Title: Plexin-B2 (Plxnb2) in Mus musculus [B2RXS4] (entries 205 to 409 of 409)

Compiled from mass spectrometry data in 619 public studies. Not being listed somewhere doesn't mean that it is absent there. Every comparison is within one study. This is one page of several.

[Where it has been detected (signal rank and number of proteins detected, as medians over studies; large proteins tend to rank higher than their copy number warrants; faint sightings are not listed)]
- primary hepatocytes | rank 2100 of 4900 (2 studies, 1800 to 2400)
- brainstem | rank 2100 of 5000 (2 studies, 1700 to 2500)
- Neuro-2a cells | rank 2500 of 6900 (3 studies, 990 to 3400)
- muscle stem cells | rank 2300 of 5900 (2 studies, 2100 to 2400)
- cerebral cortex | rank 2300 of 5600 (12 studies, middle half 1600 to 2500)
- visceral adipose tissue | rank 2400 of 6300 (2 studies, 2100 to 2700)
- cecal submucosal edema | rank 1400 of 2100 (1 study)
- neuroblastoma tumor | rank 2800 of 8200 (2 studies, 2400 to 3200)
- striatum | rank 2400 of 6100 (6 studies, 1300 to 3300)
- bone marrow-derived dendritic cells | rank 1600 of 2600 (1 study)
- olfactory bulb | rank 2000 of 3600 (3 studies, 1100 to 2200)
- bone marrow pro/pre-B cells | rank 2200 of 4200 (1 study)
- nucleus accumbens | rank 2500 of 5400 (1 study)
- muscle satellite cells | rank 1700 of 2700 (1 study)
- skeletal muscle | rank 2700 of 6500 (3 studies, 2600 to 2900)
- spermatogonia | rank 2900 of 7300 (1 study)
- oocytes and preimplantation embryos | rank 1800 of 2600 (1 study)
- subcutaneous adipose tissue | rank 2700 of 6200 (2 studies, 2200 to 3300)
- Pfa1 cells | rank 2300 of 4100 (1 study)
- corpus callosum | rank 2500 of 5100 (2 studies, 2300 to 2800)
- heart infarct border zone | rank 1900 of 2900 (1 study)
- epididymal white adipose tissue | rank 2700 of 5500 (4 studies, 1500 to 2900)
- cortical GFP-negative cells | rank 2300 of 3900 (2 studies, 2100 to 2500)
- pancreas | rank 3100 of 7000 (3 studies, 1400 to 3800)
- alveolar macrophages | rank 2300 of 4000 (1 study)
- frontal cortex | rank 2700 of 5400 (2 studies, 2600 to 2900)
- granulosa cells | rank 2100 of 3200 (1 study)
- subcutaneous white adipose tissue | rank 2900 of 6100 (3 studies, 2900 to 3900)
- embryonic stem cells | rank 2700 of 5200 (16 studies, middle half 2400 to 2900)
- blood myeloid cells | rank 2900 of 6000 (1 study)
- gonadal adipose tissue | rank 3100 of 6400 (1 study)
- bone marrow | rank 3200 of 6200 (3 studies, 1600 to 3900)
- calvaria | rank 2700 of 4600 (1 study)
- B cells | rank 3500 of 7500 (1 study)
- gastruloids | rank 2900 of 5000 (1 study)
- Paneth cells (Mus musculus with Salmonella enterica) | rank 2900 of 4600 (1 study)
- hematopoietic progenitor cells | rank 3500 of 6600 (1 study)
- thymus | rank 3800 of 7900 (2 studies, 3700 to 3900)
- Th17 cells | rank 3400 of 6000 (1 study)
- pluripotent stem cells | rank 3600 of 7000 (1 study)
- Paneth cells | rank 3000 of 4600 (1 study)
- brown adipose tissue | rank 4000 of 7900 (1 study)
- adipose tissue | rank 3700 of 6500 (1 study)
- round spermatids | rank 3900 of 7000 (1 study)
- femur | rank 3800 of 6200 (1 study)
- pelvis | rank 3800 of 6100 (1 study)
- forearm bone | rank 4000 of 6400 (1 study)
- mammary xenograft tumor (Homo sapiens with Mus musculus) | rank 5000 of 8100 (1 study)
- spermatocytes | rank 4800 of 7000 (1 study)
- CD4+ T cells | rank 4900 of 7100 (1 study)
- blood progenitor cells | rank 5700 of 8300 (1 study)

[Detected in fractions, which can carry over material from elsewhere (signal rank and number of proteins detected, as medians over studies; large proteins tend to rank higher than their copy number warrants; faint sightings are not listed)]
- B16-F1R2 cells, extracellular vesicles | rank 11 of 1500 (1 study)
- pancreatic cancer cells, cell surface | rank 13 of 590 (1 study)
- B16-F1 cells, extracellular vesicles | rank 23 of 1500 (1 study)
- MH-S cells, extracellular vesicles | rank 50 of 4300 (1 study)
- M1 myeloid leukemia cells, cell surface | rank 22 of 800 (1 study)
- embryonic stem cells, cell surface | rank 25 of 1000 (1 study)
- intestine, integral membranes | rank 66 of 1900 (1 study)
- bone marrow-derived macrophages, phagosomes | rank 69 of 2100 (1 study)
- B16-F10 cells, extracellular vesicles | rank 62 of 1400 (2 studies, 29 to 96)
- TKE2 cells, extracellular vesicles | rank 57 of 1200 (1 study)
- 4T1 cells, microvesicles | rank 36 of 460 (1 study)
- dermal microvascular endothelial cells, extracellular vesicles | rank 100 of 3300 (1 study)
- 4T1 cells, extracellular vesicles | rank 61 of 1100 (1 study)
- COPI vesicles | rank 46 of 560 (1 study)
- primary myoblasts, cytoplasm | rank 120 of 3800 (1 study)
- spleen, integral membranes | rank 110 of 2200 (1 study)
- kidney, integral membranes | rank 98 of 1700 (1 study)
- HCA1 hepatocellular carcinoma cells, extracellular vesicles | rank 62 of 560 (1 study)
- RAW264.7 cells, phagosomes | rank 180 of 2800 (1 study)
- splenic dendritic cells, plasma membrane | rank 130 of 1400 (1 study)
- urinary bladder, integral membranes | rank 160 of 1800 (1 study)
- testis, extracellular vesicles | rank 85 of 500 (1 study)
- 4T1 cells, small extracellular vesicles | rank 220 of 3300 (2 studies, 100 to 340)
- E0771 LM2 cells, plasma membrane | rank 240 of 3300 (1 study)
- MC3T3-E1 cells, matrix vesicles | rank 170 of 1600 (1 study)
- brain, membranes | rank 310 of 4300 (2 studies, 290 to 320)
- lung, integral membranes | rank 270 of 2200 (1 study)
- 4T1 cells, big extracellular vesicles | rank 150 of 620 (1 study)
- pancreas, soluble fraction | rank 400 of 4000 (1 study)
- embryonic fibroblasts, cell surface | rank 200 of 970 (2 studies, 4 to 390)
- heart, membranes | rank 470 of 4900 (1 study)
- neocortex, polysomes | rank 320 of 2000 (1 study)
- frontal cortex, synaptosomes | rank 400 of 3000 (1 study)
- lung, extracellular vesicles | rank 380 of 2600 (1 study)
- iKras PDAC cells, RNA-bound proteins (OOPS interface) | rank 380 of 2200 (1 study)
- neocortex, 80S ribosomes | rank 390 of 2200 (1 study)
- forebrain, integral membranes | rank 390 of 1900 (1 study)
- primary hepatocytes, culture medium | rank 470 of 2900 (1 study)
- hepatic stellate cells, membranes | rank 560 of 3900 (1 study)
- SCLC cells, extracellular vesicles | rank 440 of 2300 (1 study)
- cerebral cortex, synaptoneurosomes | rank 930 of 8600 (1 study)
- reprogrammed hepatocytes, culture medium | rank 440 of 1700 (1 study)
- intestinal organoids, mitochondria | rank 570 of 2700 (1 study)
- J774 macrophages, light membranes | rank 620 of 3100 (1 study)
- 8661 pancreatic cancer cells, culture medium | rank 590 of 2600 (1 study)
- induced regulatory T cells, cell surface | rank 570 of 2400 (1 study)
- retina, membranes | rank 780 of 4200 (1 study)
- brain, synaptic vesicles | rank 700 of 3100 (1 study)
- embryonic fibroblasts, membranes | rank 760 of 3700 (1 study)
- 9091 pancreatic cancer cells, culture medium | rank 690 of 2700 (1 study)
- GT1-7 cells, light organelle pellet | rank 790 of 3500 (1 study)
- pancreatic cancer cells, culture medium | rank 730 of 2800 (1 study)
- cancer-associated fibroblasts, culture medium | rank 810 of 3400 (1 study)
- bone marrow, membranes | rank 1300 of 8500 (1 study)
- brain endothelial cells, extracellular vesicles | rank 1000 of 4900 (1 study)
- kidney, nuclear extract | rank 1200 of 7200 (1 study)
- liver, cytoplasm | rank 1300 of 6600 (1 study)
- C2C12 cells, cytoplasm | rank 1300 of 6900 (1 study)
- hippocampus, synaptosomes | rank 1300 of 6400 (2 studies, 970 to 1600)
- heart left ventricle, soluble fraction | rank 1100 of 3800 (1 study)
- cerebral cortex, synaptosomes | rank 1400 of 6400 (2 studies, 940 to 1900)
- brain, extracellular vesicles | rank 1100 of 3700 (1 study)
- lung, nuclear extract | rank 1600 of 7400 (1 study)
- liver, nuclear extract | rank 1600 of 6500 (1 study)
- striatum, synaptosomes | rank 2000 of 7800 (1 study)
- small intestinal epithelial cells, membranes | rank 1800 of 6400 (1 study)

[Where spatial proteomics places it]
- plasma membrane | cortical neurons, primary neurons, E14TG2a cells

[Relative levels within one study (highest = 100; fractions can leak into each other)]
- podocytes 100, mesangial cells 78, glomerular endothelial cells 18
- lung 100, kidney 60, spleen 1
- MII oocytes 100, late 2-cell embryo 82, 4-cell embryo 80, late 1-cell embryo 79, down to blastocyst 44
- cultured microglia 100, BV-2 cells 38, microglia 31
- kidney 100, large intestine 73, liver 72, spleen 72, down to gonadal adipose tissue 36
- sciatic nerve 100, paw skin 69, dorsal root ganglion 41, dorsal spinal cord 19
- fractions of neural stem cells: nucleus 100, whole 33, cytosol 27
- fractions of 4T1 cells: motile vesicles 100, small extracellular vesicles 15, large extracellular vesicles 13, blebbisomes 12, down to 2800 g pellet 12

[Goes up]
- TLR9 ligand added vs none, in wild-type B cells stimulated with anti-IgM and anti-CD40, in splenic CD23+ B cells from mice, purified and stimulated in vitro: 3.9× (n=4)
- TLR9 ligand added vs none, in Rock1 knockout B cells stimulated with anti-IgM and anti-CD40, in splenic CD23+ B cells from mice, purified and stimulated in vitro: 3.9× (n=4)
- anti-CD40 + IL-4 (40 h) vs naive, in B cells purified from lymph nodes of adult C57BL/6 mice: 2× (n=3)
- anti-IgM (40 h) vs naive, in B cells purified from lymph nodes of adult C57BL/6 mice: 1.9× (n=3)
- mTOR inhibitor (5 days) vs normal E4.5, in single pre-implantation mouse embryos: 1.7× (n=4)
- GATA-2 -77 enhancer mutant vs wild type, in FACS-sorted blood progenitor cells from mice: 1.7× (n=3)
- Compound 27 Elovl1 inhibitor (5 days) vs vehicle, in cytoplasmic fraction of bone marrow cells from INR leukemic mice co-cultured with bone marrow endothelial cells: 1.6× (n=3)
- Compound 27 Elovl1 inhibitor (7 days) vs vehicle, in membrane fraction of bone marrow cells from INR leukemic mice co-cultured with bone marrow endothelial cells: 1.7× (n=3)
- high-fat diet vs normal chow diet, in interscapular brown adipose tissue of mice: 1.9× (n=4)
- Dot1l knockout vs wild type, in mouse CD8 T cells activated and expanded in culture for 8 days: 1.9× (n=4)
- SGC-0946 vs DMSO, in mouse CD8 T cells activated and expanded in culture for 8 days: 2.3× (n=4)
- lysolecithin lesion at 7 dpi vs no injection, in corpus callosum of mice: 1.9× (n=4)
- lysolecithin lesion at 14 dpi vs no injection, in corpus callosum of mice: 2.2× (n=5)
- CYLD-deficient vs wild-type, day 3 of reprogramming, in mouse embryonic fibroblasts and early iPSC colonies during reprogramming with Yamanaka factors: 1.7× (n=3)
- Barth syndrome model vs wild type, both given solvent, in heart tissue of mice: 6.7× (n=3)
- Slc6a6 (TauT) knockout vs wild type, in Lin-negative leukemia stem cells sorted from spleens of leukemic mice: 2.6× (n=5)
- lorlatinib vs DMSO, in mouse lung tumor-derived cells expressing Eml4-Alk variant 1: 2× (n=4)
- osmotic stress (sucrose 450 mosm/L, 24 h) vs control medium, both mock transfected, in mouse embryonic fibroblast (MEF) cells: 2.9× (n=5)
- osmotic stress (sucrose 450 mosm/L, 24 h) vs control medium, both Bpgm knockdown, in mouse embryonic fibroblast (MEF) cells: 3× (n=5)
- valinomycin vs vehicle, in mouse NIH-3T3 fibroblasts: 2.9× (n=3)
- postnatal day 5 vs day 2, in oocytes isolated from mouse ovaries: 1.8× (n=6)
- postnatal day 10 vs day 5, in oocytes isolated from mouse ovaries: 2× (n=6)
- postnatal day 15 vs day 10, in oocytes isolated from mouse ovaries: 2.2× (n=6)
- IFN-γ activation vs resting, in phagosomes isolated from RAW264.7 mouse macrophages: 1.7× (n=3)
- Mycobacterium abscessus infection vs uninfected, in microvesicles isolated from culture medium of mouse RAW 264.7 macrophages: 1.9× (n=3)
- AdipoR1 knockout vs wild type, in neural retina of mice: 1.8× (n=6)
- Rho P23H/WT retinitis pigmentosa model vs wild type, in retinas of adult C57BL/6J mice: 1.7× (n=8)
- round spermatids vs late diplotene spermatocytes, in sorted male germ cells from mouse testis: 2.6× (n=3)
- early pachytene vs zygotene spermatocytes, in sorted male germ cells from mouse testis: quantified only in Early pachytene (n=3)
- glutamatergic neuron-specific Fbxo7 knockout vs wild type, in synaptic membrane fraction from striatum of mice: 1.7× (n=3)

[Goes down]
- Myc knockout vs control, in splenic follicular B cells from mice, sorted and activated in culture with anti-IgM and IL-4 for 24 h: 2.3× (n=3)
- rapamycin vs no rapamycin, both with anti-IgM + anti-CD40 + IL-4, in primary B cells from mouse lymph nodes, activated in culture: 7.2× (n=3)
- blastocyst vs full-grown oocyte, in blastocysts from C57BL/6J female x PWK/PhJ male mice, cultured in vitro from 8-cell embryos vs full-grown oocytes of C57BL/6J female mice: 4.8× (n=2)
- H. pylori gavage (4 weeks) vs water gavage, in serum of mice: 5× (n=6)
- leukemia with heterozygous mutant IL7R vs control pro/pre-B cells, in sorted CD45-intermediate B220-intermediate IgM-negative pro- and pre-B cell precursors from bone marrow of mice: quantified only in control pro/pre-B (n=3)
- 4 weeks vs 1 week of age, in brain of C57BL/6J mice: 1.5× (n=9)
- 24 h of epiblast-like cell induction vs untreated, in mouse embryonic stem cells (E14TG2a) differentiated towards epiblast-like cells: 1.8× (n=4)
- 48 h of epiblast-like cell induction vs untreated, in mouse embryonic stem cells (E14TG2a) differentiated towards epiblast-like cells: 3.9× (n=4)
- 72 h of epiblast-like cell induction vs untreated, in mouse embryonic stem cells (E14TG2a) differentiated towards epiblast-like cells: 1.6× (n=4)
- 2iL to serum/LIF for 7 days vs 2iL, in mouse E14Tg2a embryonic stem cells: 1.9× (n=3)
- 48 h vs 0 h, in mouse embryonic stem cell-derived gastruloids: 1.5× (n=3)
- transfected Kdo2-lipid A (1 ng/mL, 24 h) vs untreated, in immortalized bone-marrow-derived macrophages from mice: 1.5× (n=3)
- Pam3CSK4 priming then transfected Kdo2-lipid A vs untreated, in immortalized bone-marrow-derived macrophages from mice: 1.5× (n=3)
- LPS (6 h) vs untreated, in immortalized mouse macrophages (wild type): 1.6× (n=3)
- LPS (24 h) vs untreated, in immortalized mouse macrophages (wild type): 1.8× (n=3)
- DEN-induced tumor vs saline-treated liver, in mitochondria isolated from liver of adult C3H/HeJ mice: 2.8× (n=8)
- DEN-induced tumor vs nontumor tissue of DEN-treated mice, in mitochondria isolated from liver of adult C3H/HeJ mice: 2× (n=9)
- MARCH1 overexpression vs control vector, in cell-surface proteins captured from mouse M1 myeloid leukemia cells: 2.5× (n=5)
- APP NL-G-F knock-in vs wild type, 12 months old, in CD11b-positive microglia isolated from cerebrum of mice: 1.7× (n=3)
- zona pellucida removed vs with zona pellucida, in metaphase II oocytes of mice: 2.1× (n=3)
- 4F mini-oocytes (day 21) vs in vivo fully grown oocytes, in oocyte-like cells (mini-oocytes) induced in culture from mouse embryonic stem cells vs fully grown oocytes collected from ovaries of mice: 3.3× (n=3)
- 8F mini-oocytes (day 21) vs in vivo fully grown oocytes, in oocyte-like cells (mini-oocytes) induced in culture from mouse embryonic stem cells vs fully grown oocytes collected from ovaries of mice: 2.8× (n=3)
- monocytic MDSC vs TAM, in purified monocytic myeloid-derived suppressor cells differentiated ex vivo from bone marrow of C57BL/6 mice vs ex vivo differentiated bone marrow-derived myeloid cells of C57BL/6 mice cultured in B16F0-MCSF conditioned medium: 14× (n=3)
- BB94 vs DMSO, in conditioned medium of cultured pancreatic cancer cells derived from KPCP mouse tumors: 1.8× (n=3)

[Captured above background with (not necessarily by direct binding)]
- light irradiation (100 mA) vs no light, in biotin-labeled proteins enriched from mouse cerebellum after in vivo photo-proximity labeling with GRID2 nanobody Nb381-DBF and labeling reagent 3 (Hyd-PEG4-dBt): 2.6× (n=2)
- anti-IgLON5 antibody-induced IgLON5 cluster proximity labeling vs control IgG labeling, in primary hippocampal neurons from wild-type neonatal mice cultured to DIV12, biotinylated by antibody-guided proximity labeling: 2.9× (n=4)
- HRP-coated E. coli phagosome labeling vs unlabeled E. coli control, in phagosome lumen proximity-labeling pull-downs from immortalized mouse bone marrow-derived macrophages: 5.5× (n=3)

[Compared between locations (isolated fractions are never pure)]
- MoVes vs small EVs, in extracellular vesicles from mouse 4T1 breast cancer cells: 7.2× higher (n=3)
- MoVes vs large EVs, in extracellular vesicles from mouse 4T1 breast cancer cells: 6.4× higher (n=3)
- CD11b-high vs CD11b-low precursors, both from control mice, in Mus musculus bone marrow monocytes: 1.6× higher (n=4)
- cerebellum vs hippocampus, males, in Mus musculus synaptic membranes: 1.7× higher (n=4)
- cerebellum vs frontal cortex, in Mus musculus: 1.9× higher (n=8)
- dorsal spinal cord vs dorsal root ganglia, in Mus musculus: 2.2× lower (n=6)
- kidney vs brain, in Mus musculus: 1.6× higher (n=2)
- kidney vs brain, in Mus musculus: 1.5× higher (n=2)
- liver vs brain, in Mus musculus: 1.5× higher (n=2)
- mesangial cells vs endothelial cells, in Mus musculus: 4.4× higher (n=5)
- nucleus vs whole cell input, in mouse neural stem cells: 2.8× higher (n=4)
- nucleus vs cytosol, in mouse neural stem cells: 3.6× higher (n=4)
- podocytes vs endothelial cells, in Mus musculus: 5.5× higher (n=5)
- outer nuclear layer vs photoreceptor segments, in control mice, in Mus musculus: 2.9× higher (n=6)
- TIS vs parental cell lysate, in Mus musculus T-cell blasts: 21× higher (n=3)
- exosomes vs parental cell lysate, in Mus musculus T-cell blasts: 42× higher (n=3)
- TIS vs parental cell lysate, in Mus musculus T-cell blasts: 22× higher (n=3)
- exosomes vs parental cell lysate, in Mus musculus T-cell blasts: 9.4× higher (n=3)
- tendon vs central muscle, in soleus muscle of mice, dissected into parts: quantified only in tendon (n=4)
- tendon vs muscle-tendon junction, in soleus muscle of mice, dissected into parts: 14× higher (n=4)

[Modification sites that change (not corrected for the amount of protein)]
- Y1235 phosphotyrosine (B2RXS4): Fgfr2 lacking exon 18 vs full-length Fgfr2, in mouse NMuMG mammary epithelial cells stably expressing the indicated construct: 1.8× lower (n=3)
- Y1503 phosphotyrosine (B2RXS4): Fgfr2 lacking exon 18 vs full-length Fgfr2, in mouse NMuMG mammary epithelial cells stably expressing the indicated construct: 2.4× lower (n=3)